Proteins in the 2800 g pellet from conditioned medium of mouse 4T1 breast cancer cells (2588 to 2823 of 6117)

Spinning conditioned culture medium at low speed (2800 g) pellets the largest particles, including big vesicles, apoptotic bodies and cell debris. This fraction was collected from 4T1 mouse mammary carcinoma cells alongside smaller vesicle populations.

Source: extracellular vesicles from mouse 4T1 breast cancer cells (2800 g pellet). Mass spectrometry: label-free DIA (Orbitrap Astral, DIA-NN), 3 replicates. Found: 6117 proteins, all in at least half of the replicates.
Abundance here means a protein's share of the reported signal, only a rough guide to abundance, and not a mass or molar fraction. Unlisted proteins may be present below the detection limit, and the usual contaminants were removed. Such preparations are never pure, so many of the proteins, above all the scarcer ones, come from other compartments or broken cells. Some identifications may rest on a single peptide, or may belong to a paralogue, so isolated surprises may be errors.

| rank | symbol | accession | description | share (ppm) | found in | annotated in |
| --- | --- | --- | --- | --- | --- | --- |
| 2588 | Pi4ka | E9Q3L2 | Phosphatidylinositol 4-kinase alpha | 31 | 3/3 | cytoplasm and cell membrane |
| 2589 | Snrpa | Q62189 | U1 small nuclear ribonucleoprotein A | 31 | 3/3 | nucleus |
| 2590 | Itch | Q8C863 | E3 ubiquitin-protein ligase Itchy | 31 | 3/3 | cell membrane and cytoplasm |
| 2591 | Cbfb | Q08024 | Core-binding factor subunit beta | 31 | 3/3 | nucleus |
| 2592 | Osbp | Q3B7Z2 | Oxysterol-binding protein 1 | 30 | 3/3 | cytoplasm and cytosol |
| 2593 | Aak1 | Q3UHJ0 | AP2-associated protein kinase 1 | 30 | 3/3 | cell membrane and membrane |
| 2594 | Kiaa1549 | Q68FD9 | UPF0606 protein KIAA1549 | 30 | 3/3 | membrane and cell projection |
| 2595 | Luc7l3 | Q5SUF2 | Luc7-like protein 3 | 30 | 3/3 | nucleus |
| 2596 | Pgp | Q8CHP8 | Glycerol-3-phosphate phosphatase | 30 | 3/3 |  |
| 2597 | Rpl7l1 | Q9D8M4 | Large ribosomal subunit protein uL30-like 1 | 30 | 3/3 |  |
| 2598 | Mprip | P97434 | Myosin phosphatase Rho-interacting protein | 30 | 3/3 | cytoplasm and cytoskeleton |
| 2599 | Ptprf | A2A8L5 | Receptor-type tyrosine-protein phosphatase F | 30 | 3/3 | membrane |
| 2600 | Lsm8 | Q6ZWM4 | U6 snRNA-associated Sm-like protein LSm8 | 30 | 3/3 | nucleus |
| 2601 | Adgrg6 | Q6F3F9 | Adhesion G-protein coupled receptor G6 | 30 | 3/3 | cell membrane |
| 2602 | Srpk2 | O54781 | SRSF protein kinase 2 | 30 | 3/3 | cytoplasm and nucleus |
| 2603 | Htra2 | Q9JIY5 | Serine protease HTRA2, mitochondrial | 30 | 3/3 | mitochondrion |
| 2604 | Bag5 | Q8CI32 | BAG family molecular chaperone regulator 5 | 30 | 3/3 |  |
| 2605 | Slc25a33 | Q3TZX3 | Solute carrier family 25 member 33 | 30 | 3/3 | mitochondrion |
| 2606 | Nup58 | Q8R332 | Nucleoporin p58/p45 | 30 | 3/3 | nucleus and nuclear pore complex |
| 2607 | B4galnt3 | Q6L8S8 | Beta-1,4-N-acetylgalactosaminyltransferase 3 | 30 | 3/3 | Golgi |
| 2608 | Fcsk | Q7TMC8 | L-fucose kinase | 30 | 3/3 |  |
| 2609 | Atox1 | O08997 | Copper transport protein ATOX1 | 30 | 3/3 |  |
| 2610 | Nipbl | Q6KCD5 | Nipped-B-like protein | 30 | 3/3 | nucleus and chromosome |
| 2611 | Hhat | Q8BMT9 | Protein-cysteine N-palmitoyltransferase HHAT | 30 | 3/3 | endoplasmic reticulum and Golgi |
| 2612 | Mtatp6 | P00848 | ATP synthase F(0) complex subunit a | 30 | 3/3 | mitochondrion |
| 2613 | Mrpl15 | Q9CPR5 | Large ribosomal subunit protein uL15m | 30 | 3/3 | mitochondrion |
| 2614 | Oas2 | E9Q9A9 | 2'-5'-oligoadenylate synthase 2 | 30 | 3/3 | cytoplasm and perinuclear region |
| 2615 | Notch1 | Q01705 | Neurogenic locus notch homolog protein 1 | 30 | 3/3 | cell membrane and late endosome membrane |
| 2616 | Xpot | Q9CRT8 | Exportin-T | 30 | 3/3 | nucleus and cytoplasm |
| 2617 | Ppp1r12b | Q8BG95 | Protein phosphatase 1 regulatory subunit 12B | 30 | 3/3 | cytoplasm and cytoskeleton |
| 2618 | Ifit1 | Q64282 | Antiviral innate immune response effector IFIT1 | 30 | 3/3 | cytoplasm |
| 2619 | Smc2 | Q8CG48 | Structural maintenance of chromosomes protein 2 | 30 | 3/3 | nucleus and cytoplasm |
| 2620 | Nherf2 | Q9JHL1 | Na(+)/H(+) exchange regulatory cofactor NHE-RF2 | 30 | 3/3 | endomembrane system and nucleus |
| 2621 | Camk2g | Q923T9 | Calcium/calmodulin-dependent protein kinase type II subunit gamma | 30 | 3/3 | sarcoplasmic reticulum membrane |
| 2622 | Palld | Q9ET54 | Palladin | 30 | 3/3 | cytoplasm and cytoskeleton |
| 2623 | Rheb | Q921J2 | GTP-binding protein Rheb | 30 | 3/3 | endomembrane system and lysosome |
| 2624 | Man2c1 | Q91W89 | Alpha-mannosidase 2C1 | 30 | 3/3 | cytoplasm |
| 2625 | Sh3bgrl2 | Q8BG73 | SH3 domain-binding glutamic acid-rich-like protein 2 | 29 | 3/3 | nucleus |
| 2626 | Stx8 | O88983 | Syntaxin-8 | 29 | 3/3 | membrane |
| 2627 | Rcor1 | Q8CFE3 | REST corepressor 1 | 29 | 3/3 | nucleus |
| 2628 | Focad | A2AKG8 | Focadhesin | 29 | 3/3 | cell junction and focal adhesion |
| 2629 | Nup37 | Q9CWU9 | Nucleoporin Nup37 | 29 | 3/3 | chromosome and centromere |
| 2630 | Ube2z | Q3UE37 | Ubiquitin-conjugating enzyme E2 Z | 29 | 3/3 | cytoplasm and nucleus |
| 2631 | Gdpd5 | Q640M6 | Glycerophosphodiester phosphodiesterase domain-containing protein 5 | 29 | 3/3 | endomembrane system and cytoplasm |
| 2632 | Mccc1 | Q99MR8 | Methylcrotonoyl-CoA carboxylase subunit alpha, mitochondrial | 29 | 3/3 | mitochondrion |
| 2633 | Tmem222 | Q8BVA2 | Transmembrane protein 222 | 29 | 3/3 | membrane and cell projection |
| 2634 | Nrf1 | Q9WU00 | Nuclear respiratory factor 1 | 29 | 3/3 | nucleus |
| 2635 | Fzd6 | Q61089 | Frizzled-6 | 29 | 3/3 | membrane and cell membrane |
| 2636 | Mycbp2 | Q7TPH6 | E3 ubiquitin-protein ligase MYCBP2 | 29 | 3/3 | nucleus and cell projection |
| 2637 | Fntb | Q8K2I1 | Protein farnesyltransferase subunit beta | 29 | 3/3 |  |
| 2638 | Mmp15 | O54732 | Matrix metalloproteinase-15 | 29 | 3/3 | membrane |
| 2639 | Nsf | P46460 | Vesicle-fusing ATPase | 29 | 3/3 | cytoplasm |
| 2640 | Mtg1 | Q8R2R6 | Mitochondrial ribosome-associated GTPase 1 | 29 | 3/3 | mitochondrion |
| 2641 | Tomm40l | Q9CZR3 | Mitochondrial import receptor subunit TOM40B | 29 | 3/3 | mitochondrion |
| 2642 | Lyrm4 | Q8K215 | LYR motif-containing protein 4 | 29 | 3/3 | mitochondrion and nucleus |
| 2643 | Ptprs | B0V2N1 | Receptor-type tyrosine-protein phosphatase S | 29 | 3/3 | cell membrane and cell projection |
| 2644 | Glmn | Q8BZM1 | Glomulin | 29 | 3/3 |  |
| 2645 | Vamp3 | P63024 | Vesicle-associated membrane protein 3 | 29 | 3/3 | early endosome membrane and recycling endosome membrane |
| 2646 | Dagla | Q6WQJ1 | Diacylglycerol lipase-alpha | 29 | 3/3 | cell membrane and cell projection |
| 2647 | Mrpl44 | Q9CY73 | Large ribosomal subunit protein mL44 | 29 | 3/3 | mitochondrion |
| 2648 | Acsl3 | Q9CZW4 | Fatty acid CoA ligase Acsl3 | 29 | 3/3 | mitochondrion and peroxisome |
| 2649 | Sema4b | Q62179 | Semaphorin-4B | 29 | 3/3 | membrane |
| 2650 | Strn | O55106 | Striatin | 29 | 3/3 | cytoplasm and membrane |
| 2651 | Pdcd5 | P56812 | Programmed cell death protein 5 | 29 | 3/3 |  |
| 2652 | Rsl1d1 | Q8BVY0 | Ribosomal L1 domain-containing protein 1 | 29 | 3/3 | nucleus and nucleolus |
| 2653 | Txndc15 | Q6P6J9 | Thioredoxin domain-containing protein 15 | 29 | 3/3 | cell projection and cilium membrane |
| 2654 | Daglb | Q91WC9 | Diacylglycerol lipase-beta | 29 | 3/3 | cell membrane |
| 2655 | Mrpl43 | Q99N89 | Large ribosomal subunit protein mL43 | 29 | 3/3 | mitochondrion |
| 2656 | Abcb6 | Q9DC29 | ATP-binding cassette sub-family B member 6 | 29 | 3/3 | cell membrane and mitochondrion |
| 2657 | Brox | Q8K2Q7 | BRO1 domain-containing protein BROX | 29 | 3/3 | nucleus |
| 2658 | Uqcc2 | Q9CQY6 | Ubiquinol-cytochrome c reductase complex assembly factor 2 | 29 | 3/3 | mitochondrion |
| 2659 | Smo | P56726 | Protein smoothened | 29 | 3/3 | cell membrane and cell projection |
| 2660 | Rprd1b | Q9CSU0 | Regulation of nuclear pre-mRNA domain-containing protein 1B | 29 | 3/3 | nucleus |
| 2661 | Poglut3 | G5E897 | Protein O-glucosyltransferase 3 | 29 | 3/3 | endoplasmic reticulum |
| 2662 | Exoc5 | Q3TPX4 | Exocyst complex component 5 | 29 | 3/3 | cytoplasm and midbody |
| 2663 | Ppp1cb | P62141 | Serine/threonine-protein phosphatase PP1-beta catalytic subunit | 29 | 3/3 | cytoplasm and nucleus |
| 2664 | Gatd1 | Q8BFQ8 | Glutamine amidotransferase-like class 1 domain-containing protein 1 | 29 | 3/3 | secreted and early endosome |
| 2665 | Cnpy4 | Q8BQ47 | Protein canopy homolog 4 | 29 | 3/3 | secreted |
| 2666 | Tnpo2 | Q99LG2 | Transportin-2 | 29 | 3/3 | cytoplasm and nucleus |
| 2667 | Uchl5 | Q9WUP7 | Ubiquitin carboxyl-terminal hydrolase isozyme L5 | 29 | 3/3 | cytoplasm and nucleus |
| 2668 | Pex5 | O09012 | Peroxisomal targeting signal 1 receptor | 29 | 3/3 | cytoplasm and cytosol |
| 2669 | Fermt1 | P59113 | Fermitin family homolog 1 | 29 | 3/3 | cytoplasm and cytoskeleton |
| 2670 | Mrps21 | P58059 | Small ribosomal subunit protein bS21m | 29 | 3/3 | mitochondrion |
| 2671 | RO60 | O08848 | RNA-binding protein Ro60 | 29 | 3/3 | cytoplasm |
| 2672 | Nhlrc2 | Q8BZW8 | NHL repeat-containing protein 2 | 29 | 3/3 | cytoplasm and cytosol |
| 2673 | Nudt3 | Q9JI46 | Diphosphoinositol polyphosphate phosphohydrolase 1 | 29 | 3/3 | cytoplasm and nucleus |
| 2674 | Fah | P35505 | Fumarylacetoacetase | 29 | 3/3 |  |
| 2675 | Get1 | Q8K0D7 | Guided entry of tail-anchored proteins factor 1 | 28 | 3/3 | endoplasmic reticulum |
| 2676 | Tep1 | P97499 | Telomerase protein component 1 | 28 | 3/3 | nucleus and chromosome |
| 2677 | Fam114a2 | Q8VE88 | Protein FAM114A2 | 28 | 3/3 |  |
| 2678 | Sgpp1 | Q9JI99 | Sphingosine-1-phosphate phosphatase 1 | 28 | 3/3 | endoplasmic reticulum and cell membrane |
| 2679 | Dhrs3 | O88876 | Short-chain dehydrogenase/reductase 3 | 28 | 3/3 | membrane |
| 2680 | Mthfd2 | P18155 | Bifunctional methylenetetrahydrofolate dehydrogenase/cyclohydrolase, mitochondrial | 28 | 3/3 | mitochondrion |
| 2681 | Map4 | P27546 | Microtubule-associated protein 4 | 28 | 3/3 | cytoplasm and cytoskeleton |
| 2682 | Pus3 | Q9JI38 | tRNA pseudouridine(38/39) synthase | 28 | 3/3 | nucleus |
| 2683 | Coq4 | Q8BGB8 | Ubiquinone biosynthesis protein COQ4 homolog, mitochondrial | 28 | 3/3 | mitochondrion |
| 2684 | Gclc | P97494 | Glutamate--cysteine ligase catalytic subunit | 28 | 3/3 |  |
| 2685 | Elovl1 | Q9JLJ5 | Very long chain fatty acid elongase 1 | 28 | 3/3 | endoplasmic reticulum |
| 2686 | Pak1 | O88643 | Serine/threonine-protein kinase PAK 1 | 28 | 3/3 | cytoplasm and cell junction |
| 2687 | Slc15a4 | Q91W98 | Solute carrier family 15 member 4 | 28 | 3/3 | lysosome and endosome membrane |
| 2688 | Ap1s1 | P61967 | AP-1 complex subunit sigma-1A | 28 | 3/3 | Golgi and cytoplasmic vesicle membrane |
| 2689 | Tmem138 | Q9D6G5 | Transmembrane protein 138 | 28 | 3/3 | vacuole and cell projection |
| 2690 | Mboat1 | Q8BH98 | Membrane-bound glycerophospholipid O-acyltransferase 1 | 28 | 3/3 | endoplasmic reticulum |
| 2691 | Afdn | Q9QZQ1 | Afadin | 28 | 3/3 | cell junction and adherens junction |
| 2692 | Mrpl55 | Q9CZ83 | Large ribosomal subunit protein mL55 | 28 | 3/3 | mitochondrion |
| 2693 | Laptm4a | Q60961 | Lysosomal-associated transmembrane protein 4A | 28 | 3/3 | endomembrane system and cell membrane |
| 2694 | Chmp5 | Q9D7S9 | Charged multivesicular body protein 5 | 28 | 3/3 | cytoplasm and cytosol |
| 2695 | Grsf1 | Q8C5Q4 | G-rich sequence factor 1 | 28 | 3/3 | mitochondrion |
| 2696 | Git1 | Q68FF6 | ARF GTPase-activating protein GIT1 | 28 | 3/3 | cytoplasm and presynapse |
| 2697 | Chd4 | Q6PDQ2 | Chromodomain-helicase-DNA-binding protein 4 | 28 | 3/3 | nucleus and cytoplasm |
| 2698 | Cdc16 | Q8R349 | Cell division cycle protein 16 homolog | 28 | 3/3 |  |
| 2699 | Snapin | Q9Z266 | SNARE-associated protein Snapin | 28 | 3/3 | membrane and cytoplasm |
| 2700 | Elovl7 | Q9D2Y9 | Very long chain fatty acid elongase 7 | 28 | 3/3 | endoplasmic reticulum |
| 2701 | Slc66a3 | Q8C6U2 | Solute carrier family 66 member 3 | 28 | 3/3 | membrane |
| 2702 | Abr | Q5SSL4 | Active breakpoint cluster region-related protein | 28 | 3/3 | cell projection and dendritic spine |
| 2703 | Pepd | Q11136 | Xaa-Pro dipeptidase | 28 | 3/3 |  |
| 2704 | Dop1b | Q3UHQ6 | Protein DOP1B | 28 | 3/3 | early endosome membrane and Golgi |
| 2705 | Rcc1 | Q8VE37 | Regulator of chromosome condensation | 28 | 3/3 | nucleus and chromosome |
| 2706 | Slc4a2 | P13808 | Anion exchange protein 2 | 28 | 3/3 | apical cell membrane and basolateral cell membrane |
| 2707 | Rpp30 | O88796 | Ribonuclease P protein subunit p30 | 28 | 3/3 | nucleus and nucleolus |
| 2708 | Lrp8 | Q924X6 | Low-density lipoprotein receptor-related protein 8 | 28 | 3/3 | cell membrane and secreted |
| 2709 | Mrpl58 | Q8R035 | Large ribosomal subunit protein mL62 | 28 | 3/3 | mitochondrion |
| 2710 | Gmppb | Q8BTZ7 | Mannose-1-phosphate guanylyltransferase catalytic subunit beta | 28 | 3/3 | cytoplasm |
| 2711 | Ranbp10 | Q6VN19 | Ran-binding protein 10 | 28 | 3/3 | cytoplasm and nucleus |
| 2712 | Serpinb5 | P70124 | Serpin B5 | 28 | 3/3 | secreted and extracellular space |
| 2713 | Exoc2 | Q9D4H1 | Exocyst complex component 2 | 28 | 3/3 | midbody and midbody ring |
| 2714 | Cnot10 | Q8BH15 | CCR4-NOT transcription complex subunit 10 | 28 | 3/3 | cytoplasm and nucleus |
| 2715 | Flvcr1 | B2RXV4 | Choline/ethanolamine transporter FLVCR1 | 28 | 3/3 | cell membrane and mitochondrion |
| 2716 | Ctnnbl1 | Q9CWL8 | Beta-catenin-like protein 1 | 28 | 3/3 | nucleus |
| 2717 | Phkb | Q7TSH2 | Phosphorylase b kinase regulatory subunit beta | 28 | 3/3 | cell membrane |
| 2718 | Rpf1 | Q7TND5 | Ribosome production factor 1 | 28 | 3/3 | nucleus and nucleolus |
| 2719 | Golga3 | P55937 | Golgin subfamily A member 3 | 28 | 3/3 | cytoplasm and Golgi |
| 2720 | Usp15 | Q8R5H1 | Ubiquitin carboxyl-terminal hydrolase 15 | 28 | 3/3 | cytoplasm and nucleus |
| 2721 | Parp1 | P11103 | Poly [ADP-ribose] polymerase 1 | 27 | 3/3 | chromosome and nucleus |
| 2722 | Poglut2 | Q9JHP7 | Protein O-glucosyltransferase 2 | 27 | 3/3 | endoplasmic reticulum |
| 2723 | Agpat5 | Q9D1E8 | 1-acyl-sn-glycerol-3-phosphate acyltransferase epsilon | 27 | 3/3 | endoplasmic reticulum and nucleus |
| 2724 | P4ha2 | Q60716 | Prolyl 4-hydroxylase subunit alpha-2 | 27 | 3/3 | endoplasmic reticulum |
| 2725 | Wdr6 | Q99ME2 | tRNA (34-2'-O)-methyltransferase regulator WDR6 | 27 | 3/3 | cytoplasm |
| 2726 | B4galt5 | Q9JMK0 | Beta-1,4-galactosyltransferase 5 | 27 | 3/3 | Golgi |
| 2727 | Srp68 | Q8BMA6 | Signal recognition particle subunit SRP68 | 27 | 3/3 | cytoplasm and nucleus |
| 2728 | Mrpl49 | Q9CQ40 | Large ribosomal subunit protein mL49 | 27 | 3/3 | mitochondrion |
| 2729 | Gosr2 | O35166 | Golgi SNAP receptor complex member 2 | 27 | 3/3 | Golgi and endoplasmic reticulum |
| 2730 | Rbm47 | Q91WT8 | RNA-binding protein 47 | 27 | 3/3 | nucleus and cytoplasm |
| 2731 | Sdf2 | Q9DCT5 | Stromal cell-derived factor 2 | 27 | 3/3 | secreted |
| 2732 | Nek7 | Q9ES74 | Serine/threonine-protein kinase Nek7 | 27 | 3/3 | nucleus and cytoplasm |
| 2733 | Ldhd | Q7TNG8 | Probable D-lactate dehydrogenase, mitochondrial | 27 | 3/3 | mitochondrion |
| 2734 | Ca9 | Q8VHB5 | Carbonic anhydrase 9 | 27 | 3/3 | nucleus and nucleolus |
| 2735 | Celsr1 | O35161 | Cadherin EGF LAG seven-pass G-type receptor 1 | 27 | 3/3 | cell membrane |
| 2736 | Glrx | Q9QUH0 | Glutaredoxin-1 | 27 | 3/3 | cytoplasm |
| 2737 | Alyref | O08583 | THO complex subunit 4 | 27 | 3/3 | nucleus and cytoplasm |
| 2738 | Stk11ip | Q3TAA7 | Serine/threonine-protein kinase 11-interacting protein | 27 | 3/3 | cytoplasm |
| 2739 | Cog7 | Q3UM29 | Conserved oligomeric Golgi complex subunit 7 | 27 | 3/3 | Golgi |
| 2740 | Impa2 | Q91UZ5 | Inositol monophosphatase 2 | 27 | 3/3 | cytoplasm |
| 2741 | Bicd2 | Q921C5 | Protein bicaudal D homolog 2 | 27 | 3/3 | Golgi and cytoplasm |
| 2742 | Mrpl23 | O35972 | Large ribosomal subunit protein uL23m | 27 | 3/3 | mitochondrion |
| 2743 | Eps15 | P42567 | Epidermal growth factor receptor substrate 15 | 27 | 3/3 | cytoplasm and cell membrane |
| 2744 | Mrpl40 | Q9Z2Q5 | Large ribosomal subunit protein mL40 | 27 | 3/3 | mitochondrion |
| 2745 | Abcd4 | O89016 | Lysosomal cobalamin transporter ABCD4 | 27 | 3/3 | endoplasmic reticulum and lysosome |
| 2746 | Fnta | Q61239 | Protein farnesyltransferase/geranylgeranyltransferase type-1 subunit alpha | 27 | 3/3 |  |
| 2747 | Rnmt | Q9D0L8 | mRNA cap guanine-N(7) methyltransferase | 27 | 3/3 | nucleus |
| 2748 | Gcn1 | E9PVA8 | Stalled ribosome sensor GCN1 | 27 | 3/3 | cytoplasm |
| 2749 | Necap2 | Q9D1J1 | Adaptin ear-binding coat-associated protein 2 | 27 | 3/3 | cytoplasmic vesicle and clathrin-coated vesicle membrane |
| 2750 | Fbln1 | Q08879 | Fibulin-1 | 27 | 3/3 | secreted and extracellular space |
| 2751 | Fnbp1l | Q8K012 | Formin-binding protein 1-like | 27 | 3/3 | cytoplasm and cytoskeleton |
| 2752 | Tpst2 | O88856 | Protein-tyrosine sulfotransferase 2 | 27 | 3/3 | Golgi |
| 2753 | Slc16a13 | Q8CE94 | Monocarboxylate transporter 13 | 27 | 3/3 | Golgi and cell membrane |
| 2754 | Pdia5 | Q921X9 | Protein disulfide-isomerase A5 | 27 | 3/3 | endoplasmic reticulum |
| 2755 | Adk | P55264 | Adenosine kinase | 27 | 3/3 | nucleus and cytoplasm |
| 2756 | Sdf2l1 | Q9ESP1 | Stromal cell-derived factor 2-like protein 1 | 27 | 3/3 | endoplasmic reticulum |
| 2757 | Isoc1 | Q91V64 | Isochorismatase domain-containing protein 1 | 27 | 3/3 |  |
| 2758 | Pwp1 | Q99LL5 | Periodic tryptophan protein 1 homolog | 27 | 3/3 | nucleus and nucleolus |
| 2759 | Usp47 | Q8BY87 | Ubiquitin carboxyl-terminal hydrolase 47 | 27 | 3/3 | cytoplasm |
| 2760 | Babam1 | Q3UI43 | BRISC and BRCA1-A complex member 1 | 27 | 3/3 | cytoplasm and nucleus |
| 2761 | Cul4a | Q3TCH7 | Cullin-4A | 27 | 3/3 |  |
| 2762 | Atp1a4 | Q9WV27 | Sodium/potassium-transporting ATPase subunit alpha-4 | 27 | 3/3 | cell membrane |
| 2763 | Gpx8 | Q9D7B7 | Probable glutathione peroxidase 8 | 27 | 3/3 | membrane |
| 2764 | Tmem177 | Q8BPE4 | Transmembrane protein 177 | 27 | 3/3 | mitochondrion |
| 2765 | Usp46 | P62069 | Ubiquitin carboxyl-terminal hydrolase 46 | 27 | 3/3 | cytoplasm |
| 2766 | Sdc1 | P18828 | Syndecan-1 | 27 | 3/3 | membrane and secreted |
| 2767 | Mcm7 | Q61881 | DNA replication licensing factor MCM7 | 26 | 3/3 | nucleus and chromosome |
| 2768 | Nde1 | Q9CZA6 | Nuclear distribution protein nudE homolog 1 | 26 | 3/3 | cytoplasm and cytoskeleton |
| 2769 | Clint1 | Q99KN9 | Clathrin interactor 1 | 26 | 3/3 | cytoplasm and perinuclear region |
| 2770 | Pgm3 | Q9CYR6 | Phosphoacetylglucosamine mutase | 26 | 3/3 |  |
| 2771 | Bltp2 | Q5SYL3 | Bridge-like lipid transfer protein family member 2 | 26 | 2/3 | cell membrane and endoplasmic reticulum |
| 2772 | Ggta1 | P23336 | N-acetyllactosaminide alpha-1,3-galactosyltransferase | 26 | 3/3 | Golgi |
| 2773 | Ythdf3 | Q8BYK6 | YTH domain-containing family protein 3 | 26 | 3/3 | cytoplasm and cytosol |
| 2774 | Tm7sf3 | Q9CRG1 | Transmembrane 7 superfamily member 3 | 26 | 3/3 | cell membrane |
| 2775 | Gtpbp1 | O08582 | GTP-binding protein 1 | 26 | 3/3 | cytoplasm |
| 2776 | Ivns1abp | Q920Q8 | Influenza virus NS1A-binding protein homolog | 26 | 3/3 | cytoplasm and cytoskeleton |
| 2777 | Dctn6 | Q9WUB4 | Dynactin subunit 6 | 26 | 3/3 | cytoplasm and cytoskeleton |
| 2778 | Exosc7 | Q9D0M0 | Exosome complex exonuclease RRP42 | 26 | 3/3 | nucleus and nucleolus |
| 2779 | Exosc9 | Q9JHI7 | Exosome complex component RRP45 | 26 | 3/3 | cytoplasm and nucleus |
| 2780 | Vps37c | Q8R105 | Vacuolar protein sorting-associated protein 37C | 26 | 3/3 | late endosome membrane |
| 2781 | Ccs | Q9WU84 | Copper chaperone for superoxide dismutase | 26 | 3/3 | cytoplasm |
| 2782 | Twf1 | Q91YR1 | Twinfilin-1 | 26 | 3/3 | cytoplasm and cytoskeleton |
| 2783 | Apobec3 | Q99J72 | DNA dC->dU-editing enzyme APOBEC-3 | 26 | 3/3 | cytoplasm |
| 2784 | Glul | P15105 | Glutamine synthetase | 26 | 3/3 | cytoplasm and cytosol |
| 2785 | Akr1c6 | P70694 | Estradiol 17 beta-dehydrogenase 5 | 26 | 2/3 |  |
| 2786 | Sspn | Q62147 | Sarcospan | 26 | 3/3 | cell membrane and sarcolemma |
| 2787 | Ggh | Q9Z0L8 | Gamma-glutamyl hydrolase | 26 | 3/3 | secreted and extracellular space |
| 2788 | Eif2b4 | Q61749 | Translation initiation factor eIF2B subunit delta | 26 | 3/3 | cytoplasm and cytosol |
| 2789 | Syne1 | Q6ZWR6 | Nesprin-1 | 26 | 3/3 | nucleus and cytoplasm |
| 2790 | Med24 | Q99K74 | Mediator of RNA polymerase II transcription subunit 24 | 26 | 3/3 | nucleus |
| 2791 | Ranbp9 | P69566 | Ran-binding protein 9 | 26 | 3/3 | cytoplasm and cell membrane |
| 2792 | Aqp1 | Q02013 | Aquaporin-1 | 26 | 3/3 | cell membrane |
| 2793 | Fxr1 | Q61584 | RNA-binding protein FXR1 | 26 | 3/3 | cytoplasm and cytoplasmic ribonucleoprotein granule |
| 2794 | Decr2 | Q9WV68 | Peroxisomal 2,4-dienoyl-CoA reductase [(3E)-enoyl-CoA-producing] | 26 | 3/3 | peroxisome |
| 2795 | Abhd16a | Q9Z1Q2 | Phosphatidylserine lipase ABHD16A | 26 | 3/3 | membrane |
| 2796 | Vwa8 | Q8CC88 | von Willebrand factor A domain-containing protein 8 | 26 | 3/3 | mitochondrion |
| 2797 | Ufd1 | P70362 | Ubiquitin recognition factor in ER-associated degradation protein 1 | 26 | 3/3 | nucleus and cytoplasm |
| 2798 | Ndc1 | Q8VCB1 | Nucleoporin NDC1 | 26 | 3/3 | nucleus and nuclear pore complex |
| 2799 | Pikfyve | Q9Z1T6 | 1-phosphatidylinositol 3-phosphate 5-kinase | 26 | 3/3 | endosome membrane and early endosome membrane |
| 2800 | Fv4 | P11370 | Retrovirus-related Env polyprotein from Fv-4 locus | 26 | 3/3 |  |
| 2801 | Hcfc1 | Q61191 | Host cell factor 1 | 26 | 3/3 | nucleus and cytoplasm |
| 2802 | Met | P16056 | Hepatocyte growth factor receptor | 26 | 3/3 | membrane |
| 2803 | Zdhhc13 | Q9CWU2 | Palmitoyltransferase ZDHHC13 | 26 | 3/3 | Golgi and cytoplasmic vesicle membrane |
| 2804 | Exoc6b | A6H5Z3 | Exocyst complex component 6B | 26 | 3/3 |  |
| 2805 | Grwd1 | Q810D6 | Glutamate-rich WD repeat-containing protein 1 | 26 | 3/3 | nucleus and nucleolus |
| 2806 | Lamtor3 | O88653 | Ragulator complex protein LAMTOR3 | 26 | 3/3 | late endosome membrane |
| 2807 | Tmem50b | Q9D1X9 | Transmembrane protein 50B | 26 | 3/3 | endoplasmic reticulum and Golgi |
| 2808 | Mgrn1 | Q9D074 | E3 ubiquitin-protein ligase MGRN1 | 26 | 3/3 | early endosome and cytoplasm |
| 2809 | Nagpa | Q8BJ48 | N-acetylglucosamine-1-phosphodiester alpha-N-acetylglucosaminidase | 25 | 3/3 | Golgi |
| 2810 | Mcm3 | P25206 | DNA replication licensing factor MCM3 | 25 | 3/3 | nucleus and chromosome |
| 2811 | Rrm1 | P07742 | Ribonucleoside-diphosphate reductase large subunit | 25 | 3/3 | cytoplasm |
| 2812 | Eif4b | Q8BGD9 | Eukaryotic translation initiation factor 4B | 25 | 3/3 |  |
| 2813 | Mettl26 | Q9DCS2 | Methyltransferase-like 26 | 25 | 3/3 |  |
| 2814 | Ogfr | Q99PG2 | Opioid growth factor receptor | 25 | 3/3 | cytoplasm and nucleus |
| 2815 | Commd7 | Q8BG94 | COMM domain-containing protein 7 | 25 | 3/3 | cytoplasmic vesicle |
| 2816 | Tti2 | Q8BGV4 | TELO2-interacting protein 2 | 25 | 3/3 |  |
| 2817 | Ppp2r5c | Q60996 | Serine/threonine-protein phosphatase 2A 56 kDa regulatory subunit gamma isoform | 25 | 3/3 | nucleus and chromosome |
| 2818 | Tmem231 | Q3U284 | Transmembrane protein 231 | 25 | 3/3 | cell projection and cilium membrane |
| 2819 | Aacs | Q9D2R0 | Acetoacetyl-CoA synthetase | 25 | 3/3 | cytoplasm and cytosol |
| 2820 | Ndufaf2 | Q59J78 | NADH dehydrogenase [ubiquinone] 1 alpha subcomplex assembly factor 2 | 25 | 3/3 | mitochondrion |
| 2821 | Pfkm | P47857 | ATP-dependent 6-phosphofructokinase, muscle type | 25 | 3/3 | cytoplasm and cell projection |
| 2822 | Ddhd2 | Q80Y98 | Triacylglycerol hydrolase DDHD2 | 25 | 3/3 | cytoplasm and cytosol |
| 2823 | Sae1 | Q9R1T2 | SUMO-activating enzyme subunit 1 | 25 | 3/3 | nucleus |